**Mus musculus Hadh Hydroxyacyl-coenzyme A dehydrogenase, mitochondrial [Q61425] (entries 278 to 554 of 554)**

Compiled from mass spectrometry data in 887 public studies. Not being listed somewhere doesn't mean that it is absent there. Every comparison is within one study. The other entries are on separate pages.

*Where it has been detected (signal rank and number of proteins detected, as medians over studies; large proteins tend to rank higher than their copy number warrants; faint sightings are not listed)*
  immortalized bone marrow-derived macrophages	no. 1300 of 4400 (5 studies, 1000 to 2300)
  bone marrow-derived macrophages (Mus musculus with Mycobacterium avium)	no. 880 of 2100 (1 study)
  olfactory bulb	no. 1200 of 3600 (3 studies, 570 to 3400)
  pericytes	no. 1400 of 5000 (1 study)
  bone marrow monocytes	no. 1200 of 4100 (1 study)
  kidney abscess (Mus musculus with Staphylococcus aureus)	no. 890 of 2100 (1 study)
  bone marrow pro/pre-B cells	no. 1300 of 4200 (1 study)
  lung adenocarcinoma cells	no. 1500 of 5500 (1 study)
  prefrontal cortex	no. 1500 of 5600 (4 studies, 1300 to 1700)
  cytotoxic T cells	no. 1600 of 6600 (5 studies, 1000 to 1900)
  cerebral cortex	no. 1400 of 4800 (14 studies, middle half 1200 to 1700)
  ventral tegmental area	no. 1200 of 3200 (1 study)
  embryo	no. 1500 of 5400 (2 studies, 1300 to 1700)
  cardiac endothelial cells	no. 960 of 2100 (1 study)
  natural killer cells	no. 1400 of 4600 (2 studies, 1000 to 1800)
  feces	no. 660 of 990 (1 study)
  intestinal crypts	no. 1300 of 3800 (2 studies, 1200 to 1400)
  dentate gyrus granule cell layer	no. 1300 of 3700 (1 study)
  morula	no. 1200 of 3300 (3 studies, 1000 to 2200)
  spleen T cells	no. 1200 of 3300 (1 study)
  calvarial osteoblasts	no. 1500 of 4800 (1 study)
  B16-F10 cells	no. 1900 of 7400 (1 study)
  naive CD8+ T cells	no. 1500 of 4700 (2 studies, 1200 to 1800)
  muscle stem cells	no. 1700 of 5900 (2 studies, 510 to 2900)
  abscess interface (Mus musculus with Staphylococcus aureus)	no. 1000 of 2200 (1 study)
  lineage-negative bone marrow cells	no. 1400 of 4000 (1 study)
  MutuDC cells	no. 1800 of 6400 (1 study)
  C2C12 myoblasts	no. 960 of 1700 (1 study)
  metaphase II oocytes	no. 940 of 1600 (1 study)
  bone marrow-derived dendritic cells	no. 1200 of 2900 (2 studies, 600 to 1900)
  ventral mesencephalon	no. 910 of 1500 (1 study)
  hippocampal CA pyramidal cell layer	no. 1500 of 3800 (1 study)
  Pfa1 embryonic fibroblasts	no. 1000 of 1900 (1 study)
  monocytic MDSCs	no. 1100 of 1900 (1 study)
  medial forebrain bundle	no. 940 of 1500 (1 study)
  immortalized macrophages	no. 1400 of 3400 (2 studies, 950 to 1900)
  MPC3 cells	no. 1200 of 2500 (1 study)
  Pfa1 cells	no. 1600 of 4100 (1 study)
  late 2-cell embryo	no. 1800 of 5200 (2 studies, 1300 to 2400)
  peripheral nerve	no. 1400 of 2900 (1 study)
  8-cell embryo	no. 1500 of 3400 (2 studies, 890 to 2100)
  cecal contents (microbial community with Mus musculus)	no. 1100 of 1800 (1 study)
  2-cell embryo	no. 980 of 1500 (1 study)
  1-cell embryo	no. 1000 of 1500 (1 study)
  cultured hippocampal neurons	no. 1800 of 4400 (1 study)
  bone marrow neutrophils	no. 1700 of 3700 (2 studies, 1100 to 2300)
  splenic CD4+ T cells	no. 1100 of 1700 (1 study)
  primary neurons	no. 2600 of 9200 (1 study)
  frontal cortex	no. 1800 of 4200 (3 studies, 770 to 3900)
  motor cortex	no. 1300 of 2100 (1 study)
  4-cell embryo	no. 1600 of 3300 (2 studies, 920 to 2300)
  T-cell blasts	no. 1800 of 4100 (1 study)
  MII oocytes	no. 2000 of 5200 (2 studies, 1600 to 2500)
  colon (Mus musculus with Citrobacter rodentium)	no. 2000 of 4700 (1 study)
  Purkinje cells	no. 1500 of 2600 (1 study)
  synovial fluid cells	no. 1700 of 3100 (1 study)
  late 1-cell embryo	no. 2200 of 5200 (2 studies, 1700 to 2600)
  RAW264.7 cells (Mus musculus with Streptococcus suis)	no. 1600 of 2800 (1 study)
  lung tumor-derived cells	no. 1400 of 2000 (1 study)
  mammary xenograft tumor (Homo sapiens with Mus musculus)	no. 2900 of 8100 (1 study)
  reticulocytes	no. 1600 of 2500 (1 study)
  pancreatic cancer organoids	no. 2300 of 5100 (1 study)
  liver sinusoidal endothelial cells	no. 2600 of 6500 (1 study)
  CLU177 cells	no. 2100 of 4100 (1 study)
  spermatogonia	no. 2600 of 5900 (2 studies, 2000 to 3100)
  spermatocytes	no. 3000 of 7000 (1 study)
  round spermatids	no. 3100 of 6100 (2 studies, 2300 to 3900)
  hippocampal graft (Homo sapiens with Mus musculus)	no. 5000 of 7600 (1 study)

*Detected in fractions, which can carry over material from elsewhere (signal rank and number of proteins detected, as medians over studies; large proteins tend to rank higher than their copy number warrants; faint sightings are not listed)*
  heart left ventricle, soluble fraction	no. 20 of 3800 (1 study)
  brown adipocytes, mitochondria	no. 25 of 3200 (1 study)
  brown adipose tissue, mitochondria	no. 25 of 1100 (7 studies, 13 to 120)
  kidney, mitochondria	no. 30 of 1100 (2 studies, 17 to 42)
  primary hepatocytes, insoluble fraction	no. 50 of 2200 (1 study)
  heart, mitochondria	no. 42 of 990 (14 studies, middle half 34 to 69)
  liver, mitochondria	no. 54 of 1600 (9 studies, middle half 43 to 96)
  brain microvessels, microvascular fragments	no. 130 of 9100 (1 study)
  liver, membranes	no. 91 of 3500 (1 study)
  kidney, nuclear extract	no. 130 of 7200 (1 study)
  gonadal white adipocytes, culture medium	no. 130 of 6900 (1 study)
  heart, decellularized extracellular matrix	no. 94 of 2600 (1 study)
  liver, extracellular vesicles	no. 72 of 1400 (1 study)
  heart, membranes	no. 120 of 3800 (2 studies)
  liver, nuclear extract	no. 170 of 6500 (1 study)
  primary hepatocytes, culture medium	no. 120 of 2900 (1 study)
  skeletal muscle, mitochondria	no. 64 of 680 (2 studies, 63 to 64)
  liver, cytoplasm	no. 220 of 6600 (1 study)
  intestinal organoids, mitochondria	no. 170 of 2700 (1 study)
  kidney tubular epithelial cells, mitochondria	no. 120 of 1400 (1 study)
  bone marrow, membranes	no. 330 of 8500 (1 study)
  skeletal muscle, cytosol	no. 170 of 1500 (1 study)
  skeletal muscle, soluble fraction	no. 250 of 3100 (1 study)
  mesothelial cells, membranes	no. 360 of 6000 (1 study)
  gastrocnemius muscle, soluble fraction	no. 340 of 4300 (1 study)
  brain, mitochondria	no. 260 of 2400 (3 studies, 180 to 410)
  lung, nuclear extract	no. 480 of 7400 (1 study)
  GT1-7 cells, mitochondria	no. 330 of 3400 (1 study)
  C2C12 cells, cytoplasm	no. 500 of 6900 (1 study)
  skeletal muscle, myofibrillar fraction	no. 220 of 1100 (1 study)
  GT1-7 cells, light organelle pellet	no. 400 of 3500 (1 study)
  heart, integral membranes	no. 240 of 1100 (1 study)
  small intestine, extracellular vesicles	no. 240 of 900 (1 study)
  small intestinal epithelial cells, membranes	no. 650 of 6400 (1 study)
  retina, membranes	no. 540 of 4200 (1 study)
  liver, nucleus	no. 470 of 2800 (1 study)
  liver, post-nuclear supernatant	no. 570 of 3800 (1 study)
  hepatocytes, culture medium	no. 340 of 1400 (1 study)
  kidney, integral membranes	no. 390 of 1700 (1 study)
  pancreatic cancer cells, culture medium	no. 510 of 2800 (1 study)
  cortical cultures, culture medium	no. 500 of 2500 (1 study)
  cerebral cortex, synaptoneurosomes	no. 940 of 8600 (1 study)
  striatum, synaptosomes	no. 940 of 7800 (1 study)
  cortical cultures, culture medium (Mus musculus with Human alphaherpesvirus 1)	no. 540 of 2600 (1 study)
  lung, soluble fraction	no. 500 of 1900 (1 study)
  iKras PDAC cells, OOPS organic phase	no. 620 of 2800 (1 study)
  hippocampus, P2 membrane fraction	no. 630 of 2900 (1 study)
  dental epithelium, nucleus	no. 540 of 2000 (1 study)
  cerebral cortex, synaptosomes	no. 990 of 6400 (2 studies, 850 to 1100)
  skeletal muscle, insoluble fraction	no. 520 of 1800 (1 study)
  inferior colliculus, synaptosome-enriched P2 fraction	no. 890 of 4700 (1 study)
  lung, insoluble fraction	no. 590 of 2000 (1 study)
  lung, integral membranes	no. 630 of 2200 (1 study)
  hippocampus, synaptosomes	no. 850 of 3900 (4 studies, 270 to 940)
  embryonic stem cells, nuclear extract	no. 790 of 3200 (2 studies, 780 to 790)
  embryonic stem cells, nucleus	no. 1000 of 5400 (2 studies, 440 to 1600)
  synaptosomes	no. 790 of 3000 (1 study)
  brain, membranes	no. 950 of 4000 (2 studies, 900 to 990)
  small intestinal epithelial cells, cytosol	no. 1100 of 4900 (1 study)
  stem cells, chromatin	no. 1000 of 4300 (1 study)
  embryonic fibroblasts, membranes	no. 990 of 3700 (1 study)
  hepatic stellate cells, membranes	no. 1000 of 3900 (1 study)
  bone marrow, cytoplasm	no. 1900 of 7300 (1 study)

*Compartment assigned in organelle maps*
  mitochondrion	cortical neurons, primary neurons, liver, E14TG2a cells, RAW264.7 cells

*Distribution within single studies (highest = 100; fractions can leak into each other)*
  brown adipose tissue mitochondria 100, heart mitochondria 89, liver mitochondria 48, kidney mitochondria 45
  left ventricle 100, right ventricle 86, left atrium 20, right atrium 20
  heart 100, kidney 70, liver 59, skeletal muscle 46, down to spleen 26
  kidney 100, liver 70, brain 23
  kidney 100, lung 31, spleen 1, thymus 1
  blastocyst 100, 8-cell embryo 33, morula 32, late 2-cell embryo 27, down to late 1-cell embryo 23
  skeletal muscle 100, muscle-tendon junction 87, tendon 45
  kidney 100, liver 61, brain 13
  heart 100, kidney 79, skeletal muscle 52, gonadal adipose tissue 42, down to spleen 5
  tectum 100, cerebellum 84, striatum 73, septum 72, down to frontal cortex 48
  fractions of 4T1 cells: motile vesicles 100, blebbisomes 36, 2800 g pellet 21, large extracellular vesicles 4, down to small extracellular vesicles 1

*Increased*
  trametinib plus nintedanib (7 days) vs untreated [secreted proteins in concentrated culture supernatant of mouse 9091 pancreatic cancer cells]: 2.2x (n=3)
  blastocyst vs full-grown oocyte [blastocysts from C57BL/6J female x PWK/PhJ male mice, cultured in vitro from 8-cell embryos vs full-grown oocytes of C57BL/6J female mice]: 4.1x (n=2)
  4 weeks vs 1 week of age [brain of C57BL/6J mice]: 1.6x (n=9)
  12 weeks high-fat diet vs chow diet, in wild type [brown adipose tissue of mice]: 1.7x (n=4)
  CYLD-deficient vs wild-type, day 3 of reprogramming [mouse embryonic fibroblasts and early iPSC colonies during reprogramming with Yamanaka factors]: 1.7x (n=3)
  CYLD-deficient vs wild-type, day 4 of reprogramming [mouse embryonic fibroblasts and early iPSC colonies during reprogramming with Yamanaka factors]: 1.7x (n=3)
  2i + LIF medium vs serum + LIF medium [46C mouse embryonic stem cells]: 1.7x (n=2)
  COX10 knockout vs wild type [gastrocnemius muscle of adult male mice]: 1.9x (n=3)
  72 h vs 0 h [mouse embryonic stem cell-derived gastruloids]: 1.6x (n=3)
  96 h vs 0 h [mouse embryonic stem cell-derived gastruloids]: 1.7x (n=3)
  120 h vs 0 h [mouse embryonic stem cell-derived gastruloids]: 1.8x (n=3)
  cardiomyocyte-specific Hif1a knockout vs Hif1a-intact, both in alpha-MHC R719W HCM model [left ventricle heart tissue of mice]: 2.4x (n=4)
  differentiated enterocyte-like state (Wnt inhibition with IWP-2) vs crypt-like state (Wnt stimulation with CHIR99021) [mini-gut organoids grown from mouse Lgr5+ intestinal stem cells in Matrigel]: 4.9x (n=3)
  differentiated enterocyte-like state (Wnt inhibition with IWP-2) vs crypt-like state (Wnt stimulation with CHIR99021) [culture medium of mini-gut organoids grown from mouse Lgr5+ intestinal stem cells]: 3.5x (n=2)
  differentiated (Wnt inhibition, IWP-2) vs crypt-like (Wnt stimulation, CHIR99021) [mini-gut organoids grown in Matrigel from mouse Lgr5+ intestinal stem cells]: 4.8x (n=3)
  4 weeks vs 1 week of age [kidney of C57BL/6J mice]: 2.7x (n=10)
  AML1-ETO-driven vs MLL-AF9-driven leukemia [leukemia stem cell-enriched GFP+Kit+ bone marrow cells from mice transplanted with LSK cells transduced with an oncogene]: 1.6x (n=4)
  IMT vs vehicle, both on a chow diet [liver tissue of adult male C57BL/6N mice on a chow diet]: 1.6x (n=3)
  IMT vs vehicle, both on a high-fat diet [liver tissue of adult male C57BL/6N mice on a high-fat diet]: 1.9x (n=3)
  IMT vs vehicle, both on a chow diet [ultrapure mitochondria isolated from liver of adult male C57BL/6N mice on a chow diet]: 1.6x (n=3)
  IMT vs vehicle, both on a high-fat diet [ultrapure mitochondria isolated from liver of adult male C57BL/6N mice on a high-fat diet]: 1.6x (n=3)
  lorlatinib vs DMSO [mouse lung tumor-derived cells expressing Eml4-Alk variant 3]: 2.8x (n=4)
  4F mini-oocytes (day 21) vs in vivo fully grown oocytes [oocyte-like cells (mini-oocytes) induced in culture from mouse embryonic stem cells vs fully grown oocytes collected from ovaries of mice]: 2.6x (n=3)
  8F mini-oocytes (day 21) vs in vivo fully grown oocytes [oocyte-like cells (mini-oocytes) induced in culture from mouse embryonic stem cells vs fully grown oocytes collected from ovaries of mice]: 1.6x (n=3)
  24 h 2D culture of primary hepatocytes vs whole liver [primary hepatocytes isolated from liver of adult male C57BL/6NTac mice and 2D-cultured vs liver of adult male C57BL/6NTac mice]: 1.8x (n=8)
  Mfn2 knockout vs control, at 8 weeks [YFP-high sorted Purkinje neurons of mice]: 2x (n=3)
  round spermatids vs late diplotene spermatocytes [sorted male germ cells from mouse testis]: 1.8x (n=3)
  retinoic acid (36 h) vs untreated [in vitro cultured undifferentiated spermatogonia from mouse testis]: 1.3x (n=3)
  cold (5 °C) vs thermoneutral (30 °C), 3 weeks [subcutaneous white adipose tissue of male C57BL/6J mice]: 3.9x (n=5)
  NHWD870 (4 mg/kg, 3 weeks) vs untreated [testis of six-week-old male C57 mice]: 1.4x (n=3)
  5% protein vs 20% protein diet, both high-carbohydrate, wild type [white adipose tissue of mice]: 2.1x (n=4)

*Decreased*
  Lactobacillus reuteri lysate vs untreated, day 8 of differentiation [3T3-L1 adipocytes differentiated in culture]: 2.6x (n=4)
  LPS + IL-4 stimulation vs naive [primary B cells from mouse lymph nodes, activated in culture]: 3.5x (n=3)
  activated vs naive [primary B cells from mouse lymph nodes]: 3.3x (n=3)
  LPS and IL-4 (24 h) vs naive [CD19+ B cells sorted from lymph nodes of adult C57BL/6 mice]: 2.6x (n=3)
  anti-CD40 (40 h) vs naive [B cells purified from lymph nodes of adult C57BL/6 mice]: 1.7x (n=3)
  anti-CD40 + IL-4 (40 h) vs naive [B cells purified from lymph nodes of adult C57BL/6 mice]: 3.1x (n=3)
  anti-IgM (40 h) vs naive [B cells purified from lymph nodes of adult C57BL/6 mice]: 2.6x (n=3)
  anti-IgM + anti-CD40 (40 h) vs naive [B cells purified from lymph nodes of adult C57BL/6 mice]: 3.1x (n=3); this study has 2 more such comparisons
  Compound 27 Elovl1 inhibitor (7 days) vs vehicle [membrane fraction of bone marrow cells from INR leukemic mice co-cultured with bone marrow endothelial cells]: 2.7x (n=3)
  leukemia with heterozygous mutant IL7R vs control pro/pre-B cells [sorted CD45-intermediate B220-intermediate IgM-negative pro- and pre-B cell precursors from bone marrow of mice]: 1.6x (n=3)
  CD3/CD28 stimulation for 48 h vs not stimulated, Foxk1 knockout [CD8+ T cells from wild-type mice]: 1.6x (n=4)
  DSS colitis vs untreated [FFPE colon tissue of mice]: 2.9x (n=3)
  Citrobacter rodentium infection (14 days) vs uninfected, in epithelial Dhps-deleted mice [isolated colonic epithelial cells of mice]: 1.8x (n=3)
  epithelial Dhps deletion vs floxed control, both infected with Citrobacter rodentium [isolated colonic epithelial cells of mice]: 1.6x (n=3)
  wild-type C. rodentium-attached cells (6 dpi) vs uninfected [EpCAM+ colonic epithelial cells sorted from distal colon of C57BL/6 mice]: 2x (n=3)
  CRM12 C. rodentium-attached cells (6 dpi) vs uninfected [EpCAM+ colonic epithelial cells sorted from distal colon of C57BL/6 mice]: 1.7x (n=3)
  Usp30 knockout vs wild type, IL-2 maintained [in vitro activated cytotoxic T lymphocytes from mouse, maintained in IL-2]: 2.4x (n=4)
  Usp30 knockout vs wild type, both restimulated with anti-CD3 for 4.5 h [in vitro activated cytotoxic T lymphocytes from mouse, maintained in IL-2]: 2.3x (n=4)
  Usp30 knockout vs wild type, both restimulated with anti-CD3 for 4.5 h plus cycloheximide [in vitro activated cytotoxic T lymphocytes from mouse, maintained in IL-2]: 2.2x (n=4)
  Hpb infection (day 14) vs naive, in control mice [duodenum of adult MCPT5WT x ST2f/f littermate control mice]: 1.7x (n=4)
  Hpb infection (day 14) vs naive, in mast cell ST2 cKO mice [duodenum of adult MCPT5Cre x ST2f/f mast cell ST2 conditional knockout mice]: 1.7x (n=4)
  48 h of epiblast-like cell induction vs untreated [mouse embryonic stem cells (E14TG2a) differentiated towards epiblast-like cells]: 1.8x (n=4)
  72 h of epiblast-like cell induction vs untreated [mouse embryonic stem cells (E14TG2a) differentiated towards epiblast-like cells]: 1.8x (n=4)
  serum/LIF steady state vs 2iL ground state [mouse E14Tg2a embryonic stem cells]: 2x (n=3)
  2iL to serum/LIF for 1 day vs 2iL [mouse E14Tg2a embryonic stem cells]: 1.5x (n=3)
  2iL to serum/LIF for 7 days vs 2iL [mouse E14Tg2a embryonic stem cells]: 1.7x (n=3)
  4 weeks high-fat diet then 4 weeks chow vs 8 weeks regular chow [epididymal visceral white adipose tissue of mice]: 2.3x (n=5)
  medium from Atg7 knockout adipocytes vs medium from wild type adipocytes, both on high-fat diet [medium conditioned for 24 h by gonadal white adipose tissue adipocytes from high-fat-diet-fed mice]: 2x (n=4)
  Bud23 knockout (Mck-Cre) vs Cre-negative littermate control [hearts of 26-day-old Bud23 fl/fl mice]: 2x (n=3)
  heterozygous Chchd10 mutant knock-in vs wild type [heart tissue of mice]: 2.6x (n=4)
  Mterf4 knockout vs control [Percoll-purified mitochondria from hearts of mice]: 1.7x (n=4)
  Barth syndrome model vs wild type, both given solvent [heart tissue of mice]: 2.4x (n=3)
  AAV wild-type Rbm20 vs PBS, in wild-type mice [hearts of mice]: 1.4x (n=4)
  Rbm20-R636Q homozygous (DCM) vs wild type, both given PBS [hearts of mice]: 1.5x (n=4)
  Rbm20 P635L knock-in vs wild type [NP-40 soluble fraction of left ventricles of 14-17 week old mice]: 1.5x (n=6)
  Rbm20 R636Q knock-in vs wild type [NP-40 soluble fraction of left ventricles of 14-17 week old mice]: 1.9x (n=6)
  LPS (24 h) vs untreated, in wild type cells [immortalized adult-derived mouse microglial (IMG) cells]: 1.7x (n=3)
  Pam3CSK4 priming then transfected Kdo2-lipid A vs untreated [immortalized bone-marrow-derived macrophages from mice]: 1.7x (n=3)
  Pam3CSK4 priming then transfected lipid IVa vs untreated [immortalized bone-marrow-derived macrophages from mice]: 2.3x (n=3)
  wild-type Citrobacter rodentium infection vs uninfected [intestinal epithelial cells isolated from the colon of mice]: 1.6x (n=2)
  unilateral ureteral obstruction vs sham operation [kidney of adult mice]: 6.1x (n=5)
  postnatal day 30 vs postnatal day 1, wild type [whole lenses of postnatal day 30 C57BL/6J mice vs whole lenses of postnatal day 1 C57BL/6J mice]: 2x (n=3)
  Apc/Smad4 intestinal cancer cachexia vs wild-type littermates, females [liver of C57BL/6N-background mice]: 1.3x (n=2)
  SEKI melanoma xenograft cachexia vs tumour-free controls, females [liver of BALB/c nude mice]: 2.2x (n=2)
  MC38 liver metastases vs intact liver [decellularized and ECM-enriched liver of C57BL/6 mice]: 2.7x (n=4)
  Fbxl4 knockout vs wild type [liver of 1-year-old mice]: 1.5x (n=3)
  CCl4 vs olive oil control [liver of male C57BL/6 mice]: 1.3x (n=3)
  MYC-driven hepatocellular carcinoma (MYC on) vs normal liver (MYC off) [liver of LAP-tTA/tetO-MYC mice]: 2.1x (n=9)
  NRF1 knockout vs control [liver of adult C57BL/6 mice]: 2.5x (n=12)
  hepatocyte Tsc1 knockout with RagA GTP vs wild type [livers of adult female mice after 24 h fasting]: 1.5x (n=4)
  hepatocyte-specific Atg7 knockout vs control [cytoplasmic fraction of livers from 3-month-old C57BL/6 mice]: 1.9x
  bleomycin (21 days) vs PBS, in wild type [lung of adult C57BL/6J mice]: 1.5x (n=3)
  monocytic MDSC vs TAM [purified monocytic myeloid-derived suppressor cells differentiated ex vivo from bone marrow of C57BL/6 mice vs ex vivo differentiated bone marrow-derived myeloid cells of C57BL/6 mice cultured in B16F0-MCSF conditioned medium]: 2.5x (n=3)
  valinomycin vs vehicle [mouse NIH-3T3 fibroblasts]: 2x (n=3)
  postnatal day 10 vs day 5 [oocytes isolated from mouse ovaries]: 1.6x (n=6)
  postnatal day 15 vs day 10 [oocytes isolated from mouse ovaries]: 1.9x (n=6)
  Pkp2 conditional knockout vs control [right ventricle of mice]: 1.5x (n=5)
  chronic hypoxia vs standard chow diet (normoxia) [right ventricle of adult mice]: 1.5x (n=4)
  activated (CD11a-positive) vs control (CD11a-negative) CD4+ T cells, in P2rx7 knockout mice [flow-sorted splenic CD4+ T cells from Plasmodium chabaudi-infected mice at day 6 of infection]: 2.4x (n=3)
  smooth muscle-specific LRP1 knockout vs wild type [superior mesenteric artery of 14-week-old mice]: 1.6x (n=4)

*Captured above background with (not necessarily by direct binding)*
  Twinkle-APEX2 vs empty vector [APEX2 proximity-labelling streptavidin pull-downs from mouse C2C12 myoblasts]: quantified only in Twinkle-APEX2 (n=3)
  Twinkle-K320E-APEX2 vs empty vector [APEX2 proximity-labelling streptavidin pull-downs from mouse C2C12 myoblasts]: quantified only in K320E-APEX2 (n=3)
  photosensitizer compound 2 vs control compound [cerebellum homogenates of 5-week-old mice]: 2.7x (n=3)
  EU-labelled vs no-EU control, 0 h of NANOG degradation [EU-RNA click-chemistry pull-downs from mouse embryonic stem cells]: quantified only in EU 0 h (n=3)
  EU-labelled vs no-EU control, 2 h of NANOG degradation [EU-RNA click-chemistry pull-downs from mouse embryonic stem cells]: quantified only in EU 2 h (n=3)
  EU-labelled vs no-EU control, 6 h of NANOG degradation [EU-RNA click-chemistry pull-downs from mouse embryonic stem cells]: quantified only in EU 6 h (n=3)
  SSBP1 antibody vs PABPC1 antibody [antibody-guided proximity-labeling pull-downs from mouse RAW264.7 macrophage cells]: 3x (n=3)
  Anxa1-Cre APEX2 pull-down vs Cre-negative control, Lrrk2 G2019S vehicle [streptavidin pull-downs of APEX2-biotinylated proteins from the striatum of adult mice with Anxa1-Cre-targeted dopamine axons]: 7.6x (n=3)

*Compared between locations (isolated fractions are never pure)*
  MoVes vs small EVs [extracellular vesicles from mouse 4T1 breast cancer cells]: 310x higher (n=3)
  MoVes vs large EVs [extracellular vesicles from mouse 4T1 breast cancer cells]: 24x higher (n=3)
  brain capillary fraction vs whole brain lysate [Mus musculus]: 5.9x higher (n=4)
  isolated brain endothelial cells vs full brain tissue [Mus musculus]: 3.4x higher (n=4)
  cerebellum vs hippocampus, males [Mus musculus synaptic membranes]: 2.2x higher (n=4)
  cerebellum vs frontal cortex [Mus musculus]: 1.5x higher (n=8)
  secretory progenitors and deep crypt secretory cells vs stem cells [Mus musculus]: 1.6x lower (n=3)
  GFP-positive interneurons vs GFP-negative cells, both from sham mice [Mus musculus]: 2.7x lower (n=6)
  GFP-positive interneurons vs GFP-negative cells, both sham [Mus musculus]: 2.3x lower (n=6)
  cTECs vs mTECs [Mus musculus]: 1.3x higher (n=3)
  BFP-positive vs reporter-negative cells [FACS-sorted cells from mouse embryonic stem cell-derived gastruloids]: 2.1x higher (n=3)
  GFP-positive vs reporter-negative cells [FACS-sorted cells from mouse embryonic stem cell-derived gastruloids]: 1.5x higher (n=3)
  RFP-positive vs reporter-negative cells [FACS-sorted cells from mouse embryonic stem cell-derived gastruloids]: 1.8x higher (n=3)
  heart vs skeletal muscle mitochondria, fed [Mus musculus mitochondria]: 2.4x higher (n=5)
  heart vs skeletal muscle [Mus musculus]: 2.1x higher (n=4)
  kidney vs brain [Mus musculus]: 4.3x higher (n=2)
  kidney vs brain [Mus musculus]: 7.7x higher (n=2)
  kidney vs liver, ZT7 [Mus musculus nuclear extract]: 1.7x higher (n=3)
  abscess vs cortex, 4 days post infection [Mus musculus]: 6.6x lower (n=3)
  left atrium vs left ventricle [heart tissue of mice]: 4.1x lower (n=3)
  Lgr5-high cells vs Lgr5-low cells [Mus musculus]: 1.5x lower (n=12)
  liver vs heart [Mus musculus mitochondria]: 1.9x lower (n=5)
  liver vs brain [Mus musculus]: 3x higher (n=2)
  pericentric heterochromatin vs whole nuclei, liver [Mus musculus liver]: 35x lower (n=3)
  liver vs brain [Mus musculus]: 4.7x higher (n=2)
  lung vs kidney [Mus musculus]: 3.6x lower (n=3)
  lung vs liver, ZT10 [Mus musculus nuclear extract]: 6.4x lower (n=3)
  sorted mast cells vs total peritoneal exudate cells [Mus musculus]: 3.2x higher (n=6)
  outer nuclear layer vs photoreceptor segments, in control mice [Mus musculus]: 3.4x lower (n=6)
  right atrium vs right ventricle [heart tissue of mice]: 4.3x lower (n=3)
  epithelial cell-enriched fraction vs whole jejunum tissue [Mus musculus]: 2.8x higher (n=9)
  exosomes vs parental cell lysate [Mus musculus T-cell blasts]: 1.9x lower (n=3)
  CD8+ vs CD4+ T-cell blast lysate [Mus musculus T-cell blasts]: 2.2x lower (n=3)
  tendon vs central muscle [soleus muscle of mice, dissected into parts]: 2.1x lower (n=4)
  tendon vs muscle-tendon junction [soleus muscle of mice, dissected into parts]: 2.1x lower (n=4)